== Proteome of Escherichia coli K-12 MG1655 grown anaerobically in glucose minimal medium (1 to 286 of 2578) ==

The commensal laboratory strain Escherichia coli K-12 MG1655 was grown without oxygen in MOPS minimal medium with glucose and sufficient iron, then harvested in exponential phase. Whole-cell lysates were digested and measured by label-free mass spectrometry. This wild-type strain serves as a non-pathogenic reference for the uropathogen CFT073.

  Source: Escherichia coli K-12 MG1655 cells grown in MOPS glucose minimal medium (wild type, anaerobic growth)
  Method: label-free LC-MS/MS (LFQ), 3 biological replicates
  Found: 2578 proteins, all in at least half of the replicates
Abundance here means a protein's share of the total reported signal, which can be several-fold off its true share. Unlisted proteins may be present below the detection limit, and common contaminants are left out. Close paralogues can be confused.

1. adhE | 21000 ppm
2. tufA | 18000 ppm
3. gapA | 17000 ppm
4. pflB | 14000 ppm
5. eno | 12000 ppm
6. glyA | 12000 ppm
7. pgk | 11000 ppm
8. fusA | 10000 ppm
9. gltB | 10000 ppm
10. ilvC | 9800 ppm
11. groEL | 9500 ppm
12. pyrB | 9100 ppm
13. oppA | 8800 ppm
14. metE | 8100 ppm
15. ppc | 7800 ppm
16. rpoB | 7700 ppm
17. rpsA | 7600 ppm
18. pyrI | 7600 ppm
19. ompA | 7500 ppm
20. gdhA | 7500 ppm
21. rpoC | 7400 ppm
22. pykF | 7300 ppm
23. tig | 6800 ppm
24. rplB | 6400 ppm
25. rpsE | 6300 ppm
26. glnA | 6300 ppm
27. serA | 6200 ppm
28. ptsI | 6000 ppm
29. rpsC | 6000 ppm
30. tsf | 5800 ppm
31. gadB | 5700 ppm
32. dnaK | 5700 ppm
33. atpD | 5600 ppm
34. tpiA | 5600 ppm
35. argG | 5100 ppm
36. rplI | 5000 ppm
37. rplC | 5000 ppm
38. carB | 4900 ppm
39. fba | 4700 ppm
40. rpsB | 4700 ppm
41. atpA | 4600 ppm
42. upp | 4600 ppm
43. thrA | 4600 ppm
44. rplJ | 4400 ppm
45. guaB | 4300 ppm
46. rpsD | 4300 ppm
47. rpoA | 4200 ppm
48. rplF | 4200 ppm
49. rplD | 4100 ppm
50. cysK | 4000 ppm
51. tktA | 4000 ppm
52. pykA | 4000 ppm
53. gnd | 3900 ppm
54. rplM | 3800 ppm
55. rplR | 3700 ppm
56. rplA | 3700 ppm
57. pta | 3700 ppm
58. thrC | 3700 ppm
59. gltD | 3500 ppm
60. gcvP | 3500 ppm
61. gatZ | 3500 ppm
62. rplV | 3500 ppm
63. clpB | 3500 ppm
64. rplL | 3400 ppm
65. aceE | 3300 ppm
66. talB | 3300 ppm
67. rpsF | 3300 ppm
68. rpsG | 3300 ppm
69. dapD | 3300 ppm
70. purL | 3300 ppm
71. aceA | 3200 ppm
72. rplE | 3100 ppm
73. aspC | 3100 ppm
74. rplX | 3100 ppm
75. serC | 3100 ppm
76. pnp | 3100 ppm
77. rpsJ | 3100 ppm
78. hns | 3100 ppm
79. purA | 3100 ppm
80. rplO | 3000 ppm
81. manX | 3000 ppm
82. rplK | 3000 ppm
83. ydfZ | 3000 ppm
84. pfkA | 2900 ppm
85. icd | 2800 ppm
86. asd | 2800 ppm
87. artJ | 2700 ppm
88. gcvT | 2700 ppm
89. rpsS | 2700 ppm
90. pgi | 2600 ppm
91. hupA | 2600 ppm
92. rplQ | 2600 ppm
93. rplN | 2600 ppm
94. gpmI | 2600 ppm
95. ahpC | 2600 ppm
96. infB | 2600 ppm
97. ackA | 2500 ppm
98. rpmD | 2500 ppm
99. aroG | 2500 ppm
100. rplS | 2500 ppm
101. fabI | 2500 ppm
102. rpsT | 2400 ppm
103. purC | 2400 ppm
104. dppA | 2400 ppm
105. metK | 2300 ppm
106. skp | 2200 ppm
107. pyrC | 2200 ppm
108. hupB | 2200 ppm
109. rpsI | 2200 ppm
110. adk | 2200 ppm
111. purH | 2200 ppm
112. leuC | 2200 ppm
113. pntA | 2100 ppm
114. cysI | 2100 ppm
115. bipA | 2100 ppm
116. leuS | 2000 ppm
117. rpsM | 2000 ppm
118. prs | 2000 ppm
119. dps | 2000 ppm
120. crr | 2000 ppm
121. lysS | 2000 ppm
122. atpF | 2000 ppm
123. rplY | 2000 ppm
124. ppiB | 2000 ppm
125. carA | 2000 ppm
126. leuA | 2000 ppm
127. groES | 1900 ppm
128. rpmB | 1900 ppm
129. mreB | 1900 ppm
130. rpsK | 1900 ppm
131. ppa | 1900 ppm
132. argD | 1900 ppm
133. rplU | 1900 ppm
134. alaS | 1800 ppm
135. rplP | 1800 ppm
136. valS | 1800 ppm
137. livJ | 1800 ppm
138. glyS | 1800 ppm
139. infC | 1800 ppm
140. pheT | 1800 ppm
141. thrS | 1700 ppm
142. lrp | 1700 ppm
143. ileS | 1700 ppm
144. maoP | 1700 ppm
145. lpdA | 1700 ppm
146. rho | 1700 ppm
147. rne | 1700 ppm
148. aceB | 1700 ppm
149. rpmG | 1700 ppm
150. metQ | 1600 ppm
151. guaA | 1600 ppm
152. proS | 1600 ppm
153. asnS | 1600 ppm
154. osmY | 1600 ppm
155. ftsZ | 1600 ppm
156. rpsU | 1600 ppm
157. pyrG | 1600 ppm
158. glmS | 1600 ppm
159. hisJ | 1600 ppm
160. fabG | 1600 ppm
161. nusA | 1600 ppm
162. argH | 1600 ppm
163. ptsG | 1600 ppm
164. fabB | 1500 ppm
165. uspA | 1500 ppm
166. rpsL | 1500 ppm
167. pyrD | 1500 ppm
168. rpmF | 1500 ppm
169. yqjD | 1500 ppm
170. lysC | 1500 ppm
171. aspS | 1500 ppm
172. purB | 1500 ppm
173. glnH | 1500 ppm
174. ydgH | 1500 ppm
175. hldD | 1400 ppm
176. rpsH | 1400 ppm
177. rplW | 1400 ppm
178. rpsP | 1400 ppm
179. acnB | 1400 ppm
180. aceF | 1400 ppm
181. rpsN | 1400 ppm
182. mdh | 1400 ppm
183. ettA | 1300 ppm
184. luxS | 1300 ppm
185. yajQ | 1300 ppm
186. rpmC | 1300 ppm
187. eda | 1300 ppm
188. gyrA | 1300 ppm
189. frr | 1300 ppm
190. stpA | 1300 ppm
191. grcA | 1300 ppm
192. dmsA | 1200 ppm
193. guaC | 1200 ppm
194. slyB | 1200 ppm
195. argI | 1200 ppm
196. gltA | 1200 ppm
197. leuB | 1200 ppm
198. minD | 1200 ppm
199. atpG | 1200 ppm
200. kdsA | 1200 ppm
201. accC | 1200 ppm
202. zapB | 1200 ppm
203. rbsB | 1200 ppm
204. lpp | 1200 ppm
205. gltX | 1200 ppm
206. metG | 1200 ppm
207. serS | 1100 ppm
208. ftsH | 1100 ppm
209. rpsR | 1100 ppm
210. rpsO | 1100 ppm
211. yjgF | 1100 ppm
212. gcvH | 1100 ppm
213. uspG | 1100 ppm
214. pepD | 1100 ppm
215. hdeA | 1100 ppm
216. argB | 1100 ppm
217. pntB | 1100 ppm
218. rpmE | 1000 ppm
219. ihfB | 1000 ppm
220. arcA | 1000 ppm
221. cysJ | 990 ppm
222. glnS | 980 ppm
223. kbp | 980 ppm
224. udp | 970 ppm
225. secA | 970 ppm
226. purT | 970 ppm
227. livK | 960 ppm
228. lon | 960 ppm
229. gatA | 960 ppm
230. c1140 | 950 ppm
231. purM | 950 ppm
232. ybeJ | 950 ppm
233. pheS | 950 ppm
234. trpB | 940 ppm
235. tmaR | 940 ppm
236. metF | 930 ppm
237. tpx | 930 ppm
238. trpA | 930 ppm
239. narG | 920 ppm
240. tyrS | 920 ppm
241. accA | 920 ppm
242. fbaA | 920 ppm
243. hisG | 920 ppm
244. yebL | 920 ppm
245. gyrB | 910 ppm
246. leuD | 910 ppm
247. crp | 900 ppm
248. cysN | 890 ppm
249. bamA | 890 ppm
250. infA | 890 ppm
251. argA | 880 ppm
252. grpE | 880 ppm
253. rpoD | 880 ppm
254. nusG | 870 ppm
255. osmE | 860 ppm
256. bcp | 860 ppm
257. sucB | 850 ppm
258. rplT | 850 ppm
259. pgm | 840 ppm
260. htpG | 840 ppm
261. clpX | 820 ppm
262. grxB | 820 ppm
263. rpmA | 820 ppm
264. yeaD | 820 ppm
265. zwf | 810 ppm
266. hdeB | 810 ppm
267. rpoZ | 810 ppm
268. ydfG | 810 ppm
269. rpiA | 790 ppm
270. rnb | 790 ppm
271. ydgA | 790 ppm
272. codA | 790 ppm
273. rpsQ | 780 ppm
274. acs | 770 ppm
275. ribH | 760 ppm
276. hslU | 760 ppm
277. nadE | 760 ppm
278. efp | 750 ppm
279. nuoG | 750 ppm
280. atpH | 750 ppm
281. gpmA | 750 ppm
282. acpP | 750 ppm
283. recA | 750 ppm
284. katG | 740 ppm
285. cysD | 740 ppm
286. panC | 740 ppm

Fermentation and glycolytic enzymes such as AdhE, PflB, GapA and enolase lead the list, together with translation factors and amino acid biosynthetic enzymes. Aspartate carbamoyltransferase (PyrB and PyrI) ranks unusually high, which fits the known rph-1 mutation of MG1655 that reduces pyrE expression and derepresses pyrimidine synthesis genes.